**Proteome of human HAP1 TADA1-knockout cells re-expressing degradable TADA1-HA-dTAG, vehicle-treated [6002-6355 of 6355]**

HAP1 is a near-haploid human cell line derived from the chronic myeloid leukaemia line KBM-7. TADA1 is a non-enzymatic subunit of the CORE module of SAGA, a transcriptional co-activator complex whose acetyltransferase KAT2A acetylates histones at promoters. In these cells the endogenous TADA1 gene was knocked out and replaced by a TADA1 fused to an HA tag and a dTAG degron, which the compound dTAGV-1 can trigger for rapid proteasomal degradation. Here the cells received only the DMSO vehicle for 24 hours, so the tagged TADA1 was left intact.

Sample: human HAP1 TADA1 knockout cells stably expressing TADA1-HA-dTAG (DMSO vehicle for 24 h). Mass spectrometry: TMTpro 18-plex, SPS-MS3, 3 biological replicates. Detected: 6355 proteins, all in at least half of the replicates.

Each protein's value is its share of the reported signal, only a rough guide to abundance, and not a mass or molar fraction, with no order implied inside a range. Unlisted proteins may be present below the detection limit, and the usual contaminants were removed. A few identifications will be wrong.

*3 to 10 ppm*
Beta-alanine-activating enzyme (AASDH) [Q4L235]; Lysosomal cobalamin transporter ABCD4 (ABCD4) [O14678]; Monoacylglycerol lipase ABHD6 (ABHD6) [Q9BV23]; Acyl-CoA dehydrogenase family member 10 (ACAD10) [Q6JQN1]; Medium-chain acyl-CoA ligase ACSF2, mitochondrial (ACSF2) [Q96CM8]; AFG2-interacting ribosome maturation factor (AIRIM) [Q9NX04]; Dol-P-Man:Man(7)GlcNAc(2)-PP-Dol alpha-1,6-mannosyltransferase (ALG12) [Q9BV10]; Alpha-1,3/1,6-mannosyltransferase ALG2 (ALG2) [Q9H553]; Dolichyl pyrophosphate Man9GlcNAc2 alpha-1,3-glucosyltransferase (ALG6) [Q9Y672]; Alpha-ketoglutarate-dependent dioxygenase alkB homolog 4 (ALKBH4) [Q9NXW9]; Centrosome-associated protein ALMS1 (ALMS1) [Q8TCU4]; AP-1 complex subunit sigma-3 (AP1S3) [Q96PC3]; AP-5 complex subunit mu-1 (AP5M1) [Q9H0R1]; DNA-(apurinic or apyrimidinic site) endonuclease 2 (APEX2) [Q9UBZ4]; Brefeldin A-inhibited guanine nucleotide-exchange protein 3 (ARFGEF3) [Q5TH69]; Rho GTPase-activating protein 40 (ARHGAP40/HS3ST3A1/HS3ST3B1/…) [Q5TG30]; Rho guanine nucleotide exchange factor 17 (ARHGEF17) [Q96PE2]; Aryl hydrocarbon receptor nuclear translocator (ARNT) [P27540]; Ankyrin repeat and SOCS box protein 6 (ASB6) [Q9NWX5].
Argininosuccinate lyase (ASL) [P04424]; Cyclic AMP-dependent transcription factor ATF-2 (ATF2) [P15336]; Phospholipid-transporting ATPase IA (ATP8A1) [Q9Y2Q0]; Attractin (ATRN) [O75882]; Axin-1 (AXIN1) [O15169]; Transcription regulator protein BACH1 (BACH1) [O14867]; B-cell CLL/lymphoma 7 protein family member A (BCL7A) [Q4VC05]; Protein bicaudal C homolog 1 (BICC1) [Q9H694]; Biogenesis of lysosome-related organelles complex 1 subunit 5 (BLOC1S5) [Q8TDH9]; BMP-2-inducible protein kinase (BMP2K) [Q9NSY1]; BolA-like protein 3 (BOLA3) [Q53S33]; BLOC-1-related complex subunit 6 (BORCS6) [Q96GS4]; Serine/threonine-protein kinase B-raf (BRAF) [P15056]; Bromodomain and PHD finger-containing protein 3 (BRPF3) [Q9ULD4]; Bromodomain and WD repeat-containing protein 1 (BRWD1) [Q9NSI6]; Uncharacterized protein C1orf122 (C1orf122) [Q6ZSJ8]; C2 domain-containing protein 2 (C2CD2) [Q9Y426]; Phospholipid transfer protein C2CD2L (C2CD2L) [O14523]; Uncharacterized protein C9orf40 (C9orf40) [Q8IXQ3].
Calcium-binding protein 39-like (CAB39L) [Q9H9S4]; Calpain-7 (CAPN7) [Q9Y6W3]; Coiled-coil domain-containing protein 117 (CCDC117) [Q8IWD4]; Coiled-coil domain-containing protein 186 (CCDC186) [Q7Z3E2]; Coiled-coil domain-containing protein 77 (CCDC77) [Q9BR77]; Coiled-coil domain-containing protein 90B, mitochondrial (CCDC90B) [Q9GZT6]; Centriolar coiled-coil protein of 110 kDa (CCP110) [O43303]; Cell cycle progression protein 1 (CCPG1) [Q9ULG6]; Cdc42 effector protein 2 (CDC42EP2) [O14613]; Centromere protein S (CENPS) [Q8N2Z9]; Chondroitin sulfate synthase 1 (CHSY1) [Q86X52]; H(+)/Cl(-) exchange transporter 7 (CLCN7) [P51798]; Ceroid-lipofuscinosis neuronal protein 6 (CLN6) [Q9NWW5]; Cytochrome c oxidase assembly factor 8 (COA8) [Q96IL0]; Collagen alpha-1(II) chain (COL2A1) [P02458]; COMM domain-containing protein 5 (COMMD5) [Q9GZQ3]; Centrosomal P4.1-associated protein (CPAP) [Q9HC77]; Lambda-crystallin homolog (CRYL1) [Q9Y2S2]; Probable ATP-dependent RNA helicase DDX59 (DDX59) [Q5T1V6].
Decreased expression in renal and prostate cancer protein (DERPC) [P0CG12]; Desumoylating isopeptidase 1 (DESI1) [Q6ICB0]; Diacylglycerol O-acyltransferase 1 (DGAT1) [O75907]; Disks large homolog 5 (DLG5) [Q8TDM6]; Homeobox protein DLX-6 (DLX6) [P56179]; DnaJ homolog subfamily B member 14 (DNAJB14) [Q8TBM8]; Dynamin-binding protein (DNMBP) [Q6XZF7]; Dedicator of cytokinesis protein 9 (DOCK9) [Q9BZ29]; Transcription factor E2F6 (E2F6) [O75461]; ELL-associated factor 1 (EAF1/EAF2) [Q96JC9]; EEF1AKMT4-ECE2 readthrough transcript protein (EEF1AKMT4-ECE2/EEF1AKMT4) [P0DPD8]; Eukaryotic translation initiation factor 2-alpha kinase 1 (EIF2AK1) [Q9BQI3]; Very long chain fatty acid elongase 6 (ELOVL6) [Q9H5J4]; Elongator complex protein 5 (ELP5) [Q8TE02]; Cytosolic endo-beta-N-acetylglucosaminidase (ENGASE) [Q8NFI3]; EGF domain-specific O-linked N-acetylglucosamine transferase (EOGT) [Q5NDL2]; Epsin-2 (EPN2) [O95208]; Protein FAM124A (FAM124A) [Q86V42]; Protein FAM204A (FAM204A) [Q9H8W3].
Protein FAM210B, mitochondrial (FAM210B) [Q96KR6]; Protein FAM234B (FAM234B) [A2RU67]; Fatty acyl-CoA reductase 2 (FAR2) [Q96K12]; Filamin-binding LIM protein 1 (FBLIM1) [Q8WUP2]; F-box only protein 28 (FBXO28) [Q9NVF7]; F-box/WD repeat-containing protein 8 (FBXW8) [Q8N3Y1]; L-fucose kinase (FCSK) [Q8N0W3]; FERM domain-containing protein 4B (FRMD4B/FRMD4A) [Q9Y2L6]; GDP-fucose protein O-fucosyltransferase 4 (FUT11) [Q495W5]; N-acetylgalactosamine-6-sulfatase (GALNS) [P34059]; Polypeptide N-acetylgalactosaminyltransferase 13 (GALNT13/GALNT1) [Q8IUC8]; GDP-D-glucose phosphorylase 1 (GDPGP1) [Q6ZNW5]; FAD-linked sulfhydryl oxidase ALR (GFER) [P55789]; Glutathione hydrolase 7 (GGT7) [Q9UJ14]; GH3 domain-containing protein (GHDC) [Q8N2G8]; GON-4-like protein (GON4L) [Q3T8J9]; G patch domain-containing protein 2 (GPATCH2) [Q9NW75]; Histone H1t (H1-6) [P22492]; Histone H2A type 1-D (H2AC7/H2AJ/H2AC14/…) [P20671].
Histone deacetylase 7 (HDAC7) [Q8WUI4]; Heme oxygenase 1 (HMOX1) [P09601]; Homeobox protein Hox-C11 (HOXC11/HOXA11/HOXD11) [O43248]; Intraflagellar transport protein 70A (IFT70A/IFT70B) [Q86WT1]; Protein ILRUN (ILRUN) [Q9H6K1]; Inhibitor of growth protein 4 (ING4) [Q9UNL4]; Interleukin-1 receptor-associated kinase 1 (IRAK1) [P51617]; Iron-sulfur cluster assembly 2 homolog, mitochondrial (ISCA2) [Q86U28]; Inositol-trisphosphate 3-kinase A (ITPKA/ITPKB) [P23677]; Kazrin (KAZN) [Q674X7]; E3 ubiquitin-protein ligase KCMF1 (KCMF1) [Q9P0J7]; Lysine-specific demethylase 4B (KDM4B) [O94953]; Kinesin-like protein KIF18B (KIF18B) [Q86Y91]; Krueppel-like factor 5 (KLF5) [Q13887]; Kelch domain-containing protein 10 (KLHDC10) [Q6PID8]; Kelch-like protein 11 (KLHL11) [Q9NVR0]; Kelch-like protein 7 (KLHL7) [Q8IXQ5]; Keratin, type I cytoskeletal 18 (KRT18) [P05783]; Protein LBH (LBH) [Q53QV2].
Low-density lipoprotein receptor (LDLR) [P01130]; LIM domain kinase 2 (LIMK2) [P53671]; Limb region 1 protein homolog (LMBR1/LMBR1L) [Q8WVP7]; Serine/threonine-protein kinase LMTK2 (LMTK2) [Q8IWU2]; DISP complex protein LRCH3 (LRCH3) [Q96II8]; Low-density lipoprotein receptor-related protein 4 (LRP4) [O75096]; Leucine zipper putative tumor suppressor 2 (LZTS2) [Q9BRK4]; MAD2L1-binding protein (MAD2L1BP) [Q15013]; MAP kinase-activating death domain protein (MADD) [Q8WXG6]; Repressor of RNA polymerase III transcription MAF1 homolog (MAF1) [Q9H063]; Beta-mannosidase (MANBA) [O00462]; Megakaryocyte-associated tyrosine-protein kinase (MATK) [P42679]; MAPK regulated corepressor interacting protein 2 (MCRIP2) [Q9BUT9]; Mediator of RNA polymerase II transcription subunit 11 (MED11) [Q9P086]; Mediator of RNA polymerase II transcription subunit 19 (MED19) [A0JLT2]; Meiosis-specific coiled-coil domain-containing protein MEIOC (MEIOC) [A2RUB1]; E3 ubiquitin-protein ligase MGRN1 (MGRN1) [O60291]; MAP kinase-interacting serine/threonine-protein kinase 1 (MKNK1) [Q9BUB5]; MOB kinase activator 3B (MOB3B) [Q86TA1].
Mpv17-like protein 2 (MPV17L2) [Q567V2]; C-type mannose receptor 2 (MRC2) [Q9UBG0]; Magnesium transporter MRS2 homolog, mitochondrial (MRS2) [Q9HD23]; MSL complex subunit 3 (MSL3) [Q8N5Y2]; Methionyl-tRNA formyltransferase, mitochondrial (MTFMT) [Q96DP5]; Mitochondrial fission regulator 2 (MTFR2) [Q6P444]; Myotubularin-related protein 10 (MTMR10) [Q9NXD2]; Mitochondrial nucleoid-associated protein 1 (MTNAP1) [Q9BSJ5]; Myeloid-associated differentiation marker (MYADM) [Q96S97]; Myc proto-oncogene protein (MYC) [P01106]; Myosin light chain 3 (MYL3/MYL1) [P08590]; Unconventional myosin-XIX (MYO19) [Q96H55]; Nuclear receptor coactivator 4 (NCOA4) [Q13772]; Endonuclease 8-like 2 (NEIL2) [Q969S2]; Nuclear envelope integral membrane protein 1 (NEMP1) [O14524]; Neogenin (NEO1) [Q92859]; Sialidase-1 (NEU1) [Q99519]; Neuralized-like protein 4 (NEURL4) [Q96JN8]; NF-kappa-B inhibitor epsilon (NFKBIE) [O00221].
Neurogenic locus notch homolog protein 1 (NOTCH1) [P46531]; Protein NPAT (NPAT) [Q14207]; FMR1-interacting protein NUFIP1 (NUFIP1) [Q9UHK0]; Phosphofurin acidic cluster sorting protein 2 (PACS2) [Q86VP3]; PAXIP1-associated glutamate-rich protein 1 (PAGR1) [Q9BTK6]; Prenylcysteine oxidase 1-like (PCYOX1L) [Q8NBM8]; Dual specificity calcium/calmodulin-dependent 3',5'-cyclic nucleotide phosphodiesterase 1B (PDE1B) [Q01064]; Retinal rod rhodopsin-sensitive cGMP 3',5'-cyclic phosphodiesterase subunit delta (PDE6D) [O43924]; Podoplanin (PDPN) [Q86YL7]; Peroxisome assembly protein 12 (PEX12) [O00623]; PHD finger protein 20 (PHF20) [Q9BVI0]; Phosphatidylinositol 4-phosphate 5-kinase type-1 alpha (PIP5K1A) [Q99755]; E3 ubiquitin-protein ligase Praja-2 (PJA2) [O43164]; Phosphomannomutase 1 (PMM1) [Q92871]; DNA-directed RNA polymerase II subunit GRINL1A, isoforms 4/5 (POLR2M) [Q6EEV4]; Ribonuclease P/MRP protein subunit POP5 (POP5) [Q969H6]; Serine/threonine-protein phosphatase 2A 56 kDa regulatory subunit alpha isoform (PPP2R5A) [Q15172]; Serine/threonine-protein kinase D3 (PRKD3) [O94806]; Proline and serine-rich protein 1 (PROSER1) [Q86XN7].
Proline/serine-rich coiled-coil protein 1 (PSRC1) [Q6PGN9]; PWWP domain-containing DNA repair factor 3A (PWWP3A) [Q2TAK8]; Ras-related protein Rab-40C (RAB40C) [Q96S21]; Rab GTPase-activating protein 1-like (RABGAP1L) [Q5R372]; Guanine nucleotide exchange factor MSS4 (RABIF) [P47224]; Rap1 GTPase-activating protein 2 (RAP1GAP2) [Q684P5]; Ras GTPase-activating protein 2 (RASA2/RASA3) [Q15283]; RB-associated KRAB zinc finger protein (RBAK/ZNF12) [Q9NYW8]; RanBP-type and C3HC4-type zinc finger-containing protein 1 (RBCK1) [Q9BYM8]; RNA-binding motif protein, X-linked 2 (RBMX2) [Q9Y388]; RELT-like protein 1 (RELL1) [Q8IUW5]; RAB6A-GEF complex partner protein 2 (RGP1) [Q92546]; E3 ubiquitin-protein ligase RNF138 (RNF138) [Q8WVD3]; RING-box protein 2 (RNF7) [Q9UBF6]; RPA-interacting protein (RPAIN) [Q86UA6]; Ribosomal protein eL42-like (RPL36AL) [Q969Q0]; Protein RUFY3 (RUFY3) [Q7L099]; Runt-related transcription factor 2 (RUNX2/RUNX3) [Q13950]; SAM and SH3 domain-containing protein 1 (SASH1) [O94885].
Protein salvador homolog 1 (SAV1) [Q9H4B6]; Protein SCAI (SCAI) [Q8N9R8]; Secretory carrier-associated membrane protein 4 (SCAMP4) [Q969E2]; Sterol regulatory element-binding protein cleavage-activating protein (SCAP) [Q12770]; Serologically defined colon cancer antigen 8 (SDCCAG8) [Q86SQ7]; SEC14-like protein 1 (SEC14L1) [Q92503]; Sentrin-specific protease 5 (SENP5) [Q96HI0]; N-sulphoglucosamine sulphohydrolase (SGSH) [P51688]; Small G protein signaling modulator 3 (SGSM3) [Q96HU1]; SH2 domain-containing protein 3A (SH2D3A) [Q9BRG2]; Signal-induced proliferation-associated protein 1 (SIPA1) [Q96FS4]; Homeobox protein SIX6 (SIX6/SIX3) [O95475]; Natural resistance-associated macrophage protein 2 (SLC11A2) [P49281]; Solute carrier family 12 member 7 (SLC12A7) [Q9Y666]; Monocarboxylate transporter 10 (SLC16A10) [Q8TF71]; Solute carrier family 25 member 33 (SLC25A33) [Q9BSK2]; Mitochondrial nicotinamide adenine dinucleotide transporter SLC25A52 (SLC25A52/SLC25A51) [Q3SY17]; Solute carrier family 35 member B1 (SLC35B1) [P78383]; Solute carrier family 35 member E1 (SLC35E1) [Q96K37].
Mothers against decapentaplegic homolog 3 (SMAD3) [P84022]; Nonsense-mediated mRNA decay factor SMG7 (SMG7) [Q92540]; U11/U12 small nuclear ribonucleoprotein 48 kDa protein (SNRNP48) [Q6IEG0]; Suppressor of cytokine signaling 2 (SOCS2) [O14508]; Spindle and centriole-associated protein 1 (SPICE1) [Q8N0Z3]; Kunitz-type protease inhibitor 2 (SPINT2) [O43291]; Sterol regulatory element-binding protein 2 (SREBF2) [Q12772]; SCL-interrupting locus protein (STIL) [Q15468]; Histone-lysine N-methyltransferase SUV39H1 (SUV39H1) [O43463]; Small VCP/p97-interacting protein (SVIP) [Q8NHG7]; Transcription initiation factor TFIID subunit 3 (TAF3) [Q5VWG9]; TRAF family member-associated NF-kappa-B activator (TANK) [Q92844]; tRNA (guanosine(18)-2'-O)-methyltransferase TARBP1 (TARBP1) [Q13395]; TBC1 domain family member 10A (TBC1D10A) [Q9BXI6]; TBC1 domain family member 17 (TBC1D17) [Q9HA65]; Tubulin-specific chaperone cofactor E-like protein (TBCEL) [Q5QJ74]; Transcription elongation factor A protein-like 3 (TCEAL3/TCEAL5) [Q969E4]; Transcriptional enhancer factor TEF-3 (TEAD4) [Q15561]; Tubulin epsilon and delta complex protein 1 (TEDC1) [Q86SX3].
Poly(A) RNA polymerase GLD2 (TENT2) [Q6PIY7]; Homeobox protein TGIF2 (TGIF2/TGIF1) [Q9GZN2]; Treslin (TICRR) [Q7Z2Z1]; TLC domain-containing protein 3A (TLCD3A) [Q8TBR7]; Transmembrane emp24 domain-containing protein 1 (TMED1) [Q13445]; Transmembrane protein 120A (TMEM120A) [Q9BXJ8]; Protein kish-B (TMEM167B) [Q9NRX6]; Transmembrane protein 179B (TMEM179B) [Q7Z7N9]; Transmembrane protein 186 (TMEM186) [Q96B77]; Mechanosensitive cation channel TMEM63B (TMEM63B) [Q5T3F8]; Transmembrane and ubiquitin-like domain-containing protein 1 (TMUB1) [Q9BVT8]; Transmembrane protein adipocyte-associated 1 (TPRA1) [Q86W33]; TNF receptor-associated factor 5 (TRAF5) [O00463]; Trafficking protein particle complex subunit 10 (TRAPPC10) [P48553]; Tripartite motif-containing protein 5 (TRIM5) [Q9C035]; TRIO and F-actin-binding protein (TRIOBP) [Q9H2D6]; Tetratricopeptide repeat protein 14 (TTC14) [Q96N46]; Tetratricopeptide repeat protein 21B (TTC21B) [Q7Z4L5]; Tetratricopeptide repeat protein 7B (TTC7B) [Q86TV6].
Protein tweety homolog 1 (TTYH1) [Q9H313]; Gamma-tubulin complex component 5 (TUBGCP5) [Q96RT8]; Thioredoxin domain-containing protein 16 (TXNDC16) [Q9P2K2]; Thioredoxin-like protein 4B (TXNL4B) [Q9NX01]; Thioredoxin reductase 3 (TXNRD3) [Q86VQ6]; Ubiquitin domain-containing protein 2 (UBTD2) [Q8WUN7]; UDP-glucose:glycoprotein glucosyltransferase 2 (UGGT2) [Q9NYU1]; Uridine phosphorylase 1 (UPP1) [Q16831]; UV-stimulated scaffold protein A (UVSSA) [Q2YD98]; Vezatin (VEZT) [Q9HBM0]; von Hippel-Lindau disease tumor suppressor (VHL) [P40337]; Serine/threonine-protein kinase VRK3 (VRK3) [Q8IV63]; von Willebrand factor A domain-containing protein 1 (VWA1) [Q6PCB0]; WD repeat-containing protein 13 (WDR13) [Q9H1Z4]; GATOR2 complex protein WDR24 (WDR24) [Q96S15]; Endoplasmic reticulum membrane adapter protein XK (XK) [P51811]; DNA repair protein complementing XP-A cells (XPA) [P23025]; Solute carrier family 53 member 1 (XPR1) [Q9UBH6]; Palmitoyltransferase ZDHHC3 (ZDHHC3) [Q9NYG2].
Zinc finger FYVE domain-containing protein 1 (ZFYVE1) [Q9HBF4]; Zinc finger FYVE domain-containing protein 21 (ZFYVE21) [Q9BQ24]; Zinc finger protein ZIC 5 (ZIC5/ZIC4/ZIC1/…) [Q96T25]; Zinc finger matrin-type protein 5 (ZMAT5) [Q9UDW3]; Zinc finger protein 195 (ZNF195/KRBOX5/ZNF267) [O14628]; Zinc finger protein 219 (ZNF219) [Q9P2Y4]; Zinc finger protein 277 (ZNF277) [Q9NRM2]; Zinc finger protein 324B (ZNF324B/ZNF324) [Q6AW86]; Zinc finger protein 581 (ZNF581) [Q9P0T4].

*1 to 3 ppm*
Alpha/beta hydrolase domain-containing protein 17C (ABHD17C/ABHD17A) [Q6PCB6]; 1-acyl-sn-glycerol-3-phosphate acyltransferase beta (AGPAT2) [O15120]; Phospholipid-transporting ATPase IF (ATP11B) [Q9Y2G3]; Bcl2-associated agonist of cell death (BAD) [Q92934]; Biogenesis of lysosome-related organelles complex 1 subunit 4 (BLOC1S4) [Q9NUP1]; Complement C4-B (C4B/C4A) [P0C0L5]; Cell adhesion molecule 4 (CADM4) [Q8NFZ8]; Calmodulin-lysine N-methyltransferase (CAMKMT) [Q7Z624]; CASP8-associated protein 2 (CASP8AP2) [Q9UKL3]; Coiled-coil domain-containing protein 174 (CCDC174) [Q6PII3]; Cyclin-dependent kinase 16 (CDK16/CDK18) [Q00536]; Centromere protein P (CENPP) [Q6IPU0]; Protein CIP2A (CIP2A) [Q8TCG1]; Centriolin (CNTRL) [Q7Z7A1]; Casein kinase I isoform delta (CSNK1D) [P48730]; Auxilin (DNAJC6) [O75061]; tRNA-uridine aminocarboxypropyltransferase 1 (DTWD1) [Q8N5C7]; Serine protease FAM111A (FAM111A) [Q96PZ2]; Fibroblast growth factor receptor 3 (FGFR3/FGFR1) [P22607]; Forkhead box protein P4 (FOXP4) [Q8IVH2]; Galactose-1-phosphate uridylyltransferase (GALT) [P07902].
Gametogenetin-binding protein 2 (GGNBP2) [Q9H3C7]; Histone H2A type 3 (H2AC25/H2AC4/H2AC6) [Q7L7L0]; Histone H2B type 3-B (H2BC26/H2BK1) [Q8N257]; HUWE1-associated protein modifying stress responses 2 (HAPSTR2/HAPSTR1) [A0A7P0TBJ1]; Integrin alpha-2 (ITGA2) [P17301]; C-Jun-amino-terminal kinase-interacting protein 3 (MAPK8IP3) [Q9UPT6]; Protein-L-histidine N-pros-methyltransferase (METTL9) [Q9H1A3]; Large ribosomal subunit protein uL18m (MRPL18) [Q9H0U6]; Large ribosomal subunit protein bL34m (MRPL34) [Q9BQ48]; Bifunctional methylenetetrahydrofolate dehydrogenase/cyclohydrolase 2, mitochondrial (MTHFD2L) [Q9H903]; NADPH-dependent diflavin oxidoreductase 1 (NDOR1) [Q9UHB4]; Pantothenate kinase 3 (PANK3) [Q9H999]; Pre-B-cell leukemia transcription factor-interacting protein 1 (PBXIP1) [Q96AQ6]; Myomegalin (PDE4DIP) [Q5VU43]; PDZ and LIM domain protein 3 (PDLIM3) [Q53GG5]; Peroxisome biogenesis factor 10 (PEX10) [O60683]; Peroxisomal membrane protein PEX16 (PEX16) [Q9Y5Y5]; PHD finger protein 21B (PHF21B) [Q96EK2]; E3 SUMO-protein ligase PIAS2 (PIAS2/PIAS3) [O75928]; Glucosaminyl-phosphatidylinositol-acyltransferase PIGW (PIGW) [Q7Z7B1]; Plexin-D1 (PLXND1) [Q9Y4D7].
DNA polymerase kappa (POLK) [Q9UBT6]; POTE ankyrin domain family member E (POTEE/POTEF/POTEI/…) [Q6S8J3]; Liprin-alpha-3 (PPFIA3) [O75145]; Serine/threonine-protein phosphatase 2B catalytic subunit beta isoform (PPP3CB) [P16298]; cAMP-dependent protein kinase catalytic subunit PRKX (PRKX/PRKY) [P51817]; Receptor-type tyrosine-protein phosphatase S (PTPRS) [Q13332]; Ras-related protein Rab-22A (RAB22A) [Q9UL26]; Ras-related protein Rab-33B (RAB33B/RAB33A) [Q9H082]; Transcription factor RFX3 (RFX3/RFX2) [P48380]; Ribosomal protein S6 kinase alpha-4 (RPS6KA4) [O75676]; Ras-related protein R-Ras (RRAS) [P10301]; Sodium channel modifier 1 (SCNM1) [Q9BWG6]; Solute carrier family 12 member 9 (SLC12A9) [Q9BXP2]; Kidney mitochondrial carrier protein 1 (SLC25A30/SLC25A14) [Q5SVS4]; snRNA-activating protein complex subunit 3 (SNAPC3) [Q92966]; Sortilin-related receptor (SORL1) [Q92673]; STARD3 N-terminal-like protein (STARD3NL) [O95772]; TGF-beta-activated kinase 1 and MAP3K7-binding protein 2 (TAB2) [Q9NYJ8]; Transmembrane protein 9B (TMEM9B) [Q9NQ34]; Tumor necrosis factor receptor superfamily member 10B (TNFRSF10B) [O14763]; Trinucleotide repeat-containing gene 6A protein (TNRC6A/TNRC6C) [Q8NDV7].
Golgi apparatus membrane protein TVP23 homolog C (TVP23C/TVP23B) [Q96ET8]; Ubiquitin carboxyl-terminal hydrolase 32 (USP32/USP6) [Q8NFA0]; UDP-glucuronic acid decarboxylase 1 (UXS1) [Q8NBZ7]; Vacuole membrane protein 1 (VMP1) [Q96GC9]; Serine/threonine-protein kinase WNK3 (WNK3) [Q9BYP7]; Zinc finger CCCH domain-containing protein 3 (ZC3H3) [Q8IXZ2]; Zinc finger FYVE domain-containing protein 26 (ZFYVE26) [Q68DK2]; Zinc fingers and homeoboxes protein 2 (ZHX2) [Q9Y6X8]; Zinc finger protein 468 (ZNF468/ZNF28) [Q5VIY5]; Zinc finger protein ZXDC (ZXDC) [Q2QGD7].

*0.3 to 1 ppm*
Probable ATP-dependent RNA helicase DHX34 (DHX34) [Q14147]; Ephrin type-B receptor 2 (EPHB2) [P29323]; F-box only protein 17 (FBXO17) [Q96EF6]; Protein kinase C zeta type (PRKCZ) [Q05513]; Sal-like protein 3 (SALL3/SALL1) [Q9BXA9]; Transcription factor AP-2-alpha (TFAP2A/TFAP2B/TFAP2E) [P05549].